# Candida albicans SC5314 proteome in Lee medium versus minimal YNB medium (rows 1–301 of 602)

Lee medium is a defined medium containing glucose, ammonium salts, a set of amino acids and biotin, and is widely used to induce hyphal growth of Candida albicans near neutral pH. Cells grown in Lee medium were compared with cells grown in minimal YNB medium, which supports yeast-form growth. Differences can reflect both filamentation and the different nutrient supply of the two media.

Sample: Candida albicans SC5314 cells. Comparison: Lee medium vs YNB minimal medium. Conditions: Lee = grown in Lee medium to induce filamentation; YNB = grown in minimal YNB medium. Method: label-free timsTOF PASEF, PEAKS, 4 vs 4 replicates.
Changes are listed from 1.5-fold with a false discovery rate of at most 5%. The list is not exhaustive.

Of 3256 proteins compared, 324 were higher and 278 lower in “Lee” than in “YNB”.

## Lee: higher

| Gene name | Name | Fold | q |
| --- | --- | --- | --- |
| orf19.13794 | MIND complex subunit | 120× | 4e-06 |
| THI13 | 4-amino-5-hydroxymethyl-2-methylpyrimidine phosphate synthase | 91× | 7e-06 |
| PRA1 | pH-regulated antigen PRA1 | 76× | 7e-06 |
| SOD5 | Cell surface Cu-only superoxide dismutase 5 | 48× | 2e-05 |
| orf19.11801 | U4/U6-U5 snRNP complex subunit | 23× | 0.0006 |
| ALS3 | Agglutinin-like protein 3 | 21× | 0.0004 |
| SMF12 | Divalent metal ion transporter | 20× | 0.003 |
| orf19.2191.1 | ATP synthase subunit e, mitochondrial | 18× | 0.0001 |
| orf19.12337 | DUF4604 domain-containing protein | 17× | 0.006 |
| orf19.9003 | MFS domain-containing protein | 16× | 0.0004 |
| THI4 | Thiamine thiazole synthase | 15× | 0.0007 |
| orf19.10979 | Translation initiation factor IF-2 | 14× | 0.0003 |
| CIP1 | Cip1p | 13× | 0.0007 |
| PHR1 | pH-responsive protein 1 | 12× | 2e-05 |
| THI20 | Trifunctional hydroxymethylpyrimidine kinase/phosphomethylpyrimidine kinase/thiaminase | 12× | 0.0002 |
| ARG3 | Ornithine carbamoyltransferase | 11× | 0.0002 |
| orf19.2638.1 | Uncharacterized protein | 11× | 0.01 |
| SKN1 | Skn1p | 10× | 0.0001 |
| VPS27 | Vacuolar protein sorting-associated protein 27 | 9.9× | 0.01 |
| RAX1 | Rax1p | 9.6× | 0.007 |
| RBT5 | GPI-anchored hemophore RBT5 | 8.8× | 0.01 |
| orf19.11957 | Aldo_ket_red domain-containing protein | 8.5× | 0.001 |
| orf19.8704 | Protein kinase domain-containing protein | 8.4× | 0.002 |
| HYR1 | Hyphally regulated cell wall protein 1 | 8.3× | 0.01 |
| ERG2 | C-8 sterol isomerase ERG2 | 8× | 0.005 |
| PUS7 | Pseudouridine synthase | 7.7× | 0.0001 |
| orf19.10034 | Ubiquitin-protein ligase | 7.5× | 0.003 |
| ENA2 | Na(+)-exporting P-type ATPase | 7.4× | 0.01 |
| EVP1 | Integral membrane protein | 7.4× | 0.01 |
| FRP3 | Putative ammonium permease | 7.4× | 0.04 |
| CFL2 | Cfl2p | 7.3× | 0.004 |
| orf19.13071 | Protein kinase domain-containing protein | 7.3× | 0.006 |
| NSG2 | Rhomboid domain-containing protein | 7.2× | 0.003 |
| LAP3 | Cysteine proteinase 1, mitochondrial | 7.2× | 0.0003 |
| orf19.13054 | Methylglyoxal reductase (NADPH-dependent) | 6.9× | 0.003 |
| ARO9 | Aromatic-amino-acid:2-oxoglutarate transaminase | 6.6× | 0.0003 |
| orf19.4921.1 | Uncharacterized protein | 6.3× | 0.01 |
| COI1 | Coi1p | 6.3× | 0.005 |
| CNH1 | Cnh1p | 6.3× | 0.003 |
| RTT102 | Anaphase-promoting complex subunit 13 | 6.2× | 0.005 |
| orf19.10993 | Cell wall protein | 5.8× | 0.009 |
| SNZ1 | pyridoxal 5'-phosphate synthase (glutamine hydrolyzing) | 5.8× | 0.0008 |
| GPX2 | Glutathione peroxidase | 5.7× | 0.007 |
| VCX1 | Vacuolar calcium ion transporter | 5.6× | 0.001 |
| PTP3 | Tyrosine protein phosphatase | 5.6× | 0.0003 |
| PIN3 | Pin3p | 5.6× | 0.002 |
| orf19.7330 | TENA_THI-4 domain-containing protein | 5.3× | 0.003 |
| orf19.10859 | Protein YOP1 | 5.3× | 0.004 |
| ZRT2 | Low-affinity Zn(2+) transporter | 5.3× | 0.0003 |
| orf19.1618.1 | DUF1748-domain-containing protein | 5.3× | 0.04 |
| orf19.9996 | Pheromone-regulated membrane protein 10 | 5.2× | 0.007 |
| SMF3 | Putative divalent metal ion transporter | 5.2× | 0.006 |
| orf19.9244 | Regulator of phospholipase D SRF1 | 5.2× | 0.02 |
| orf19.7304 | Transmembrane protein | 5.1× | 0.003 |
| orf19.13957 | GTP-binding protein | 5.1× | 0.04 |
| IFD6 | Ifd6p | 5.1× | 0.004 |
| YMX6 | NADH:ubiquinone reductase (non-electrogenic) | 5.1× | 0.02 |
| SAP5 | Secreted aspartic protease 5 | 5.1× | 0.007 |
| orf19.13567 | Kinesin motor domain-containing protein | 5.1× | 0.003 |
| orf19.13221 | Ras-GAP domain-containing protein | 5.1× | 0.007 |
| CDR1 | Pleiotropic ABC efflux transporter of multiple drugs CDR1 | 5× | 0.003 |
| orf19.7316 | Phytanoyl-CoA dioxygenase | 5× | 0.02 |
| TLO16 | Tlo16p | 4.9× | 0.005 |
| GPA2 | Guanine nucleotide-binding protein subunit alpha | 4.8× | 0.001 |
| orf19.8049 | FHA domain-containing protein | 4.8× | 0.006 |
| orf19.11335 | Serine/threonine protein kinase | 4.8× | 0.003 |
| THI6 | Bifunctional hydroxyethylthiazole kinase/thiamine-phosphate diphosphorylase | 4.7× | 0.02 |
| FET34 | Ferroxidase | 4.7× | 0.002 |
| FTH1 | Fth1p | 4.6× | 0.008 |
| SET3 | Histone-binding protein | 4.5× | 0.01 |
| MAC1 | Metal-binding activator 1 | 4.5× | 0.03 |
| BNA5 | Kynureninase | 4.4× | 0.002 |
| IFG3 | Ifg3p | 4.4× | 0.003 |
| orf19.9109 | Zn(2+) transporter | 4.4× | 0.005 |
| YHB5 | nitric oxide dioxygenase | 4.3× | 0.003 |
| orf19.14185 | TAFII28 domain-containing protein | 4.3× | 0.04 |
| SPC3 | Signal peptidase subunit 3 | 4.2× | 0.03 |
| GLG2 | glycogenin glucosyltransferase | 4.2× | 0.005 |
| orf19.8293 | Microtubule-binding protein | 4.2× | 0.002 |
| CAALFM_C701270CA | DNA damage-binding protein CMR1 | 4.1× | 0.04 |
| ARF3 | Arf3p | 4.1× | 0.009 |
| orf19.11463 | Putative RNA helicase | 4.1× | 0.008 |
| RFX2 | RFX-like DNA-binding protein RFX2 | 4.1× | 0.003 |
| SHO1 | High osmolarity signaling protein SHO1 | 4× | 0.04 |
| FRP1 | ferric-chelate reductase (NADPH) | 4× | 0.04 |
| orf19.7531 | NAD(P)-bd_dom domain-containing protein | 4× | 0.002 |
| orf19.10839 | Sphinganine kinase | 4× | 0.02 |
| orf19.7210 | UPF0103-domain-containing protein | 4× | 0.005 |
| CFL1 | Ferric/cupric reductase transmembrane component 1 | 4× | 0.02 |
| orf19.909.1 | ATP synthase subunit K, mitochondrial | 3.9× | 0.04 |
| TLO11 | Tlo11p | 3.9× | 0.03 |
| PHM7 | Phm7p | 3.9× | 0.002 |
| orf19.6608 | DDE-1 domain-containing protein | 3.9× | 0.02 |
| MSB2 | Msb2p | 3.9× | 0.004 |
| orf19.13643 | EMC7_beta-sandw domain-containing protein | 3.8× | 0.05 |
| orf19.11827 | Protein NBA1 | 3.8× | 0.01 |
| FRP2 | ferric-chelate reductase (NADPH) | 3.8× | 0.007 |
| PUT2 | Multifunctional fusion protein | 3.8× | 0.006 |
| CAALFM_C209910CA | Dolichyl-diphosphooligosaccharide--protein glycosyltransferase subunit 4 | 3.8× | 0.01 |
| orf19.8881 | Uncharacterized protein | 3.8× | 0.01 |
| AIF1 | Pyr_redox_2 domain-containing protein | 3.7× | 0.006 |
| YOS9 | Protein OS-9 homolog | 3.7× | 0.006 |
| BEM2 | Bem2p | 3.7× | 0.01 |
| orf19.8853 | J domain-containing protein | 3.7× | 0.002 |
| CPA1 | Carbamoyl phosphate synthase arginine-specific small chain | 3.7× | 0.003 |
| MNN24 | Alpha-1,2-mannosyltransferase MNN24 | 3.7× | 0.01 |
| AMS1 | Alpha-mannosidase | 3.6× | 0.006 |
| orf19.36.1 | Antitoxin | 3.6× | 0.04 |
| PLB3 | Lysophospholipase | 3.6× | 0.01 |
| orf19.10457 | Protein transport protein BOS1 | 3.6× | 0.007 |
| SRD1 | Srd1p | 3.6× | 0.01 |
| orf19.12136 | Uncharacterized protein | 3.6× | 0.03 |
| ARG4 | Arginosuccinase | 3.6× | 0.005 |
| CPA2 | Carbamoyl-phosphate synthase (Glutamine-hydrolyzing) | 3.6× | 0.0007 |
| BMT1 | Beta-mannosyltransferase 1 | 3.6× | 0.007 |
| PHO84 | Phosphate transporter | 3.5× | 0.03 |
| CSH1 | Csh1p | 3.5× | 0.007 |
| SLP3 | PHB domain-containing protein | 3.5× | 0.03 |
| orf19.9108 | Uncharacterized protein | 3.5× | 0.01 |
| ALS1 | Agglutinin-like protein 1 | 3.5× | 0.03 |
| orf19.13342 | Peroxisomal membrane protein PMP47B | 3.4× | 0.02 |
| orf19.12910 | DUF202 domain-containing protein | 3.4× | 0.03 |
| AXL2 | Axl2p | 3.4× | 0.02 |
| MSS4 | 1-phosphatidylinositol-4-phosphate 5-kinase | 3.4× | 0.05 |
| MRP8 | Mrp8p | 3.4× | 0.01 |
| CRH11 | Crh-like protein CRH11 | 3.3× | 0.005 |
| orf19.12359 | Bifunctional 4-hydroxy-4-methyl-2-oxoglutarate aldolase/oxaloacetate decarboxylase | 3.3× | 0.01 |
| orf19.13678 | NEDD8-activating enzyme E1 regulatory subunit | 3.2× | 0.01 |
| orf19.13997 | Arf family guanine nucleotide exchange factor | 3.2× | 0.02 |
| orf19.7214 | 17-beta-hydroxysteroid dehydrogenase-like protein | 3.2× | 0.004 |
| orf19.4530.1 | AMPK1_CBM domain-containing protein | 3.2× | 0.01 |
| PKH2 | Serine/threonine-protein kinase PKH2 | 3.2× | 0.03 |
| EXG2 | Glucan 1,3-beta-glucosidase 2 | 3.2× | 0.008 |
| KEX1 | Pheromone-processing carboxypeptidase KEX1 | 3.1× | 0.01 |
| SLP2 | Slp2p | 3.1× | 0.01 |
| CDC12 | Septin | 3.1× | 0.002 |
| ERV25 | Endoplasmic reticulum vesicle protein 25 | 3.1× | 0.003 |
| orf19.8656 | Nucleoporin | 3.1× | 0.004 |
| PRK1 | Actin-regulating kinase PRK1 | 3.1× | 0.03 |
| CBP1 | Corticosteroid-binding protein | 3.1× | 0.006 |
| ERV46 | Endoplasmic reticulum-Golgi intermediate compartment protein | 3.1× | 0.01 |
| orf19.10860 | NAD(P)-binding protein | 3× | 0.008 |
| MUC1 | Muc1p | 3× | 0.02 |
| orf19.6079 | Ty3_capsid domain-containing protein | 3× | 0.04 |
| FMP45 | Fmp45p | 3× | 0.05 |
| CAALFM_C403080WA | Spindle pole body spacer protein SPC110 | 3× | 0.03 |
| ENA21 | P-type Na(+) transporter | 3× | 0.01 |

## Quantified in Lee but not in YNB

| Gene | Protein | Replicates detected |
| --- | --- | --- |
| GIT2 | Glycerophosphodiester transporter GIT2 | 4/4 |
| ZRT101 | Zinc-regulated transporter 1 | 4/4 |
| orf19.11235 | Protein kinase | 4/4 |
| BRG1 | Biofilm regulator 1 | 4/4 |
| CDS1 | Phosphatidate cytidylyltransferase | 4/4 |
| YPI1 | Type 1 phosphatases regulator YPI1 | 4/4 |
| orf19.10995 | LIM zinc-binding domain-containing protein | 4/4 |

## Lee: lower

| Gene name | Protein | Fold | q |
| --- | --- | --- | --- |
| VHT1 | MFS domain-containing protein | 13× | 0.002 |
| RGI1 | Respiratory growth induced protein 1 | 10× | 2e-05 |
| BIO3 | Adenosylmethionine-8-amino-7-oxononanoate transaminase | 9.8× | 0.006 |
| GIS2 | mRNA-binding translational activator | 9.6× | 0.002 |
| BIO4 | Dethiobiotin synthase | 8.8× | 0.003 |
| CAN2 | Probable lysine/arginine permease CAN2 | 8.5× | 0.04 |
| MKK2 | Mitogen-activated protein kinase kinase | 7.8× | 0.03 |
| CAR1 | Arginase | 7.5× | 0.0001 |
| HGT2 | Hgt2p | 7.4× | 0.002 |
| GOR1 | Glyoxylate reductase | 6.4× | 0.001 |
| HXT5 | Hxt5p | 6.2× | 0.005 |
| STF2 | Stf2p | 6.1× | 0.002 |
| ALD6 | methylmalonate-semialdehyde dehydrogenase (CoA acylating) | 6.1× | 0.0001 |
| orf19.13662 | Nfu_N domain-containing protein | 5.8× | 0.002 |
| orf19.8714 | Formate dehydrogenase | 5.8× | 0.01 |
| orf19.14137 | tRNA (uracil-O(2)-)-methyltransferase | 5.5× | 0.02 |
| ICL1 | Isocitrate lyase | 5.4× | 0.0006 |
| ALB1 | Ribosome biogenesis protein ALB1 | 5.3× | 0.003 |
| orf19.7131 | TauD domain-containing protein | 5.3× | 0.005 |
| DOT1 | Histone-lysine N-methyltransferase, H3 lysine-79 specific | 5.1× | 0.004 |
| NOP13 | Nop13p | 5.1× | 0.006 |
| orf19.9002 | Suppressor of lethality of KEX2 GAS1 double null mutant protein 1 | 5.1× | 0.02 |
| GCA2 | Glucoamylase 1 | 4.7× | 0.01 |
| LYS4 | Homoaconitase, mitochondrial | 4.6× | 0.003 |
| PXP2 | Acyl-coenzyme A oxidase | 4.6× | 0.005 |
| CMK1 | Protein kinase | 4.6× | 0.01 |
| orf19.11410 | Zinc finger protein | 4.5× | 0.01 |
| IFE2 | Ife2p | 4.5× | 0.01 |
| OSM2 | Fumarate reductase | 4.5× | 0.0004 |
| FMA1 | Fma1p | 4.4× | 0.003 |
| POT1 | Acetyl-CoA C-acyltransferase | 4.3× | 0.0007 |
| RPL7 | Rpl7p | 4.3× | 0.007 |
| YWP1 | Yeast-form wall Protein 1 | 4.3× | 0.002 |
| orf19.4123 | THO complex subunit 2 | 4.2× | 0.01 |
| orf19.11028 | PKS_ER domain-containing protein | 4.2× | 0.03 |
| REI1 | Rei1p | 4× | 0.002 |
| SPB1 | AdoMet-dependent rRNA methyltransferase SPB1 | 4× | 0.02 |
| orf19.9415 | N-acetyltransferase domain-containing protein | 3.9× | 0.006 |
| orf19.12636 | amidase | 3.9× | 0.005 |
| orf19.13022 | Pantothenate kinase | 3.9× | 0.02 |
| orf19.12424 | FAR1 domain-containing protein | 3.9× | 0.01 |
| ADH1 | alcohol dehydrogenase | 3.9× | 0.005 |
| orf19.7182 | Putative tRNA acetyltransferase | 3.9× | 0.01 |
| YHB1 | Flavohemoprotein | 3.8× | 0.0009 |
| orf19.12032 | Putative methyltransferase | 3.8× | 0.02 |
| SMC4 | Structural maintenance of chromosomes protein | 3.8× | 0.01 |
| NOP16 | Nucleolar protein 16 | 3.7× | 0.01 |
| ECM1 | Ecm1p | 3.7× | 0.009 |
| RBE1 | Repressed by EFG1 protein 1 | 3.7× | 0.05 |
| orf19.10856 | Mitochondrial 54S ribosomal protein YmL23 | 3.7× | 0.01 |
| NOC4 | Ribosome biosynthesis protein | 3.6× | 0.04 |
| MRPL33 | Mitochondrial 54S ribosomal protein YmL33 | 3.6× | 0.01 |
| SIM1 | Secreted beta-glucosidase SIM1 | 3.6× | 0.03 |
| MET10 | Sulfite reductase subunit alpha | 3.5× | 0.0005 |
| DBP10 | ATP-dependent RNA helicase DBP10 | 3.5× | 0.01 |
| CAR2 | Ornithine aminotransferase | 3.5× | 0.001 |
| IRR1 | Irr1p | 3.5× | 0.03 |
| orf19.10636 | Methionine aminopeptidase | 3.5× | 0.003 |
| TBP1 | TATA-box-binding protein | 3.4× | 0.04 |
| IAH1 | Isoamyl acetate-hydrolyzing esterase | 3.4× | 0.008 |
| RIX7 | Putative AAA family ATPase | 3.4× | 0.01 |
| ACO2 | Aconitate hydratase, mitochondrial | 3.3× | 0.006 |
| MET3 | Sulfate adenylyltransferase | 3.3× | 0.004 |
| PCK1 | Phosphoenolpyruvate carboxykinase (ATP) | 3.3× | 0.003 |
| BIO2 | biotin synthase | 3.3× | 0.007 |
| orf19.8730 | dTMP kinase | 3.3× | 0.03 |
| orf19.12309 | OBG-type G domain-containing protein | 3.2× | 0.01 |
| LAB5 | Lipoyl synthase, mitochondrial | 3.2× | 0.02 |
| SWI6 | Transcriptional regulator | 3.2× | 0.03 |
| orf19.13050 | Transcription initiation factor IIF subunit alpha | 3.2× | 0.01 |
| orf19.7012 | Mitochondrial 37S ribosomal protein MRPS16 | 3.1× | 0.01 |
| MGE1 | GrpE protein homolog | 3.1× | 0.03 |
| orf19.10056 | Mitochondrial 37S ribosomal protein MRPS28 | 3.1× | 0.005 |
| RPS16A | Small ribosomal subunit protein uS9 | 3.1× | 0.004 |
| orf19.8174 | Fe2OG dioxygenase domain-containing protein | 3.1× | 0.04 |
| KRR1 | KRR1 small subunit processome component | 3.1× | 0.01 |
| ENP2 | Ribosome biosynthesis protein | 3.1× | 0.03 |
| NSA2 | Ribosome biogenesis protein NSA2 | 3.1× | 0.009 |
| orf19.11662 | Phosphatase | 3.1× | 0.02 |
| MAS1 | mitochondrial processing peptidase | 3.1× | 0.006 |
| GLT1 | glutamate synthase (NADH) | 3.1× | 0.005 |
| orf19.12097 | Nucleoporin nup120 | 3× | 0.02 |
| ABP140 | tRNA N(3)-methylcytidine methyltransferase | 3× | 0.008 |
| orf19.9040 | N-acetyltransferase domain-containing protein | 3× | 0.04 |
| MRPL27 | Mitochondrial 54S ribosomal protein YmL27 | 3× | 0.01 |
| orf19.7816 | Mitochondrial 37S ribosomal protein MRP51 | 3× | 0.006 |
| NOP15 | rRNA-binding ribosome biosynthesis protein | 2.9× | 0.01 |
| RIO2 | non-specific serine/threonine protein kinase | 2.9× | 0.02 |
| MST1 | threonine--tRNA ligase | 2.9× | 0.02 |
| CDC123 | Translation initiation factor eIF2 assembly protein | 2.9× | 0.02 |
| HEM1 | 5-aminolevulinate synthase, mitochondrial | 2.9× | 0.01 |
| orf19.11069 | RNA methylation protein | 2.9× | 0.02 |
| orf19.11501 | Mitochondrial 37S ribosomal protein RSM7 | 2.9× | 0.003 |
| TUB4 | Tubulin gamma chain | 2.8× | 0.03 |
| MSW1 | tryptophan--tRNA ligase | 2.8× | 0.04 |
| orf19.9974 | Putative mitochondrial 37S ribosomal protein MRPS12 | 2.8× | 0.007 |
| MEX67 | mRNA export factor MEX67 | 2.8× | 0.04 |
| MET13 | Methylenetetrahydrofolate reductase | 2.8× | 0.002 |
| DRS1 | ATP-dependent RNA helicase DRS1 | 2.8× | 0.009 |
| RPC82 | DNA-directed RNA polymerase III subunit RPC3 | 2.7× | 0.02 |
| CAALFM_C301440CA | Mediator complex subunit 9 | 2.7× | 0.03 |
| RPN2 | 26S proteasome regulatory subunit RPN2 | 2.7× | 0.02 |
| RPS9B | Small ribosomal subunit protein uS4 | 2.7× | 0.006 |
| orf19.9690 | WD_REPEATS_REGION domain-containing protein | 2.7× | 0.03 |
| MET16 | Phosphoadenylyl-sulfate reductase (Thioredoxin) | 2.7× | 0.01 |
| MTG1 | Putative GTPase | 2.7× | 0.03 |
| orf19.11995 | Gluconokinase | 2.6× | 0.02 |
| MRD1 | Multiple RNA-binding domain-containing protein 1 | 2.6× | 0.02 |
| LEU1 | 3-isopropylmalate dehydratase | 2.6× | 0.02 |
| ERG12 | Mevalonate kinase | 2.6× | 0.02 |
| orf19.8448 | Mitochondrial 54S ribosomal protein YmL24/YmL14 | 2.6× | 0.03 |
| orf19.13683 | Aldedh domain-containing protein | 2.6× | 0.009 |
| MRPL6 | Mitochondrial 54S ribosomal protein YmL16 | 2.6× | 0.03 |
| orf19.8428 | Rpd3L histone deacetylase complex subunit | 2.6× | 0.04 |
| TRA1 | Histone acetyltransferase | 2.6× | 0.04 |
| POL5 | DNA-directed DNA polymerase | 2.6× | 0.03 |
| SDA1 | Protein SDA1 | 2.6× | 0.04 |
| STM1 | Ribosome-associated protein STM1 | 2.6× | 0.02 |
| orf19.11791 | trimethyllysine dioxygenase | 2.6× | 0.01 |
| NMD3 | 60S ribosomal export protein NMD3 | 2.6× | 0.007 |
| SOH1 | Mediator of RNA polymerase II transcription subunit 31 | 2.6× | 0.02 |
| orf19.9187 | Cyclin-dependent serine/threonine protein kinase | 2.5× | 0.05 |
| ELP3 | Elongator complex protein 3 | 2.5× | 0.009 |
| orf19.9759 | Mitochondrial 54S ribosomal protein YmL7/YmL5 | 2.5× | 0.007 |
| orf19.10434 | Genetic interactor of prohibitins 3, mitochondrial | 2.5× | 0.01 |
| orf19.8056 | THO complex subunit 1 | 2.5× | 0.03 |
| orf19.2687.1 | DNA-directed RNA polymerase core subunit | 2.5× | 0.02 |
| orf19.10651 | PKS_ER domain-containing protein | 2.5× | 0.01 |
| RNR22 | Rnr22p | 2.5× | 0.03 |
| orf19.11561 | Ribonuclease H2 subunit B | 2.5× | 0.04 |
| PRO3 | Pyrroline-5-carboxylate reductase | 2.5× | 0.003 |
| AMO2 | Amine oxidase | 2.5× | 0.008 |
| RPO21 | DNA-directed RNA polymerase subunit | 2.4× | 0.003 |
| orf19.11473 | DNA-directed RNA polymerase III subunit RPC9 | 2.4× | 0.02 |
| orf19.8383 | Nuclear cap-binding protein subunit 2 | 2.4× | 0.04 |
| RPL44 | Large ribosomal subunit protein eL42 | 2.4× | 0.004 |
| ILV3 | dihydroxy-acid dehydratase | 2.4× | 0.007 |
| orf19.8967 | RRM domain-containing protein | 2.4× | 0.02 |
| TRM6 | tRNA (adenine(58)-N(1))-methyltransferase non-catalytic subunit TRM6 | 2.4× | 0.02 |
| DED1 | ATP-dependent RNA helicase DED1 | 2.4× | 0.006 |
| orf19.12532 | Ribosomal RNA-processing protein 17 | 2.4× | 0.03 |
| RPF2 | Ribosome production factor 2 homolog | 2.4× | 0.04 |
| orf19.11043 | Mitochondrial 37S ribosomal protein MRPS35 | 2.4× | 0.007 |
| HBR3 | 20S-pre-rRNA D-site endonuclease NOB1 | 2.4× | 0.02 |
| TRM61 | tRNA (adenine(58)-N(1))-methyltransferase catalytic subunit TRM61 | 2.4× | 0.05 |
| RFC5 | Replication factor C subunit 5 | 2.4× | 0.04 |
| ASR2 | Asr2p | 2.4× | 0.02 |

The pH-regulated proteins PRA1 and PHR1 and the hyphal cell wall proteins ALS3 and HYR1 rise, as does the surface superoxide dismutase SOD5. Thiamine biosynthesis enzymes (THI13, THI4, THI20) are higher, while the biotin synthesis enzymes BIO3 and BIO4 are lower, consistent with biotin being supplied in Lee medium. ARG3 of arginine synthesis is up and the arginine-degrading arginase CAR1 down.